**RpL7 Large ribosomal subunit protein uL30, Drosophila melanogaster**

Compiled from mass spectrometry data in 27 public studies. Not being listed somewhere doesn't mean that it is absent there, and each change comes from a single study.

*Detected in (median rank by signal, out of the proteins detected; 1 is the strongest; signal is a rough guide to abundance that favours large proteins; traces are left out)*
testis	no. 53 of 5700 (1 study)
S2 cells	no. 55 of 1400 (1 study)
prepupa	no. 160 of 6900 (1 study)
S2 cells (Drosophila melanogaster with Cricket paralysis virus)	no. 56 of 750 (2 studies, 43 to 68)
larva	no. 190 of 5100 (2 studies, 96 to 280)
midgut	no. 110 of 1400 (3 studies, 86 to 230)
male accessory gland	no. 130 of 1500 (1 study)
S2R+ cells	no. 220 of 4200 (1 study)
trachea	no. 100 of 700 (1 study)
flight muscle	no. 240 of 2200 (1 study)
embryo	no. 200 of 1600 (1 study)
head	no. 460 of 4600 (4 studies, 140 to 590)
whole body	no. 410 of 3100 (3 studies, 280 to 420)
female reproductive tract	no. 340 of 1700 (1 study)
preblastoderm embryo extract	no. 770 of 2500 (1 study)

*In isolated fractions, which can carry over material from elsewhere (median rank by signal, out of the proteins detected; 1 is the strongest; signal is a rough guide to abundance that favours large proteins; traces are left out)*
S2 cells, lipid droplets	no. 43 of 4100 (1 study)
embryo, nucleus	no. 42 of 3600 (1 study)
L2-4 cells, membranes	no. 48 of 3900 (1 study)
L2-4 cells, soluble nuclear extract	no. 52 of 3800 (1 study)
L2-4 cells, cytoplasm	no. 49 of 3300 (1 study)
L2-4 cells, final pellet	no. 55 of 3300 (1 study)
embryo, nuclear matrix	no. 38 of 1300 (1 study)
L2-4 cells, chromatin	no. 110 of 3400 (1 study)
Kc167 cells, nucleus	no. 120 of 3600 (1 study)
ovarian somatic cells, chromatin	no. 66 of 690 (1 study)
brain, mitochondria	no. 570 of 2000 (1 study)

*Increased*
whole Drosophila melanogaster flies | germ-free vs conventionally reared | 1.6-fold (n=3)

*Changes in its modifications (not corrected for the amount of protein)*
K21 SUMOylation (diGly remnant on lysine) (P32100): ovaries of adult Drosophila melanogaster, Ni-affinity purified and K-GG enriched | 6xHis-SUMO-TR pull-down vs wild-type control pull-down | quantified only in His-SUMO (n=3)
K59 SUMOylation (diGly remnant on lysine) (P32100): ovaries of adult Drosophila melanogaster, Ni-affinity purified and K-GG enriched | 6xHis-SUMO-TR pull-down vs wild-type control pull-down | quantified only in His-SUMO (n=3)
K66 SUMOylation (diGly remnant on lysine) (P32100): ovaries of adult Drosophila melanogaster, Ni-affinity purified and K-GG enriched | 6xHis-SUMO-TR pull-down vs wild-type control pull-down | quantified only in His-SUMO (n=3)